2-Aminocaprylic acid

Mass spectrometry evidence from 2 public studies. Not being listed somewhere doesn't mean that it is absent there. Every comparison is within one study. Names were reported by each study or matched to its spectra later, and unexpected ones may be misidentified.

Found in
blood serum (Homo sapiens) — 1 study
kidney (Rattus norvegicus) — 1 study
liver (Rattus norvegicus) — 1 study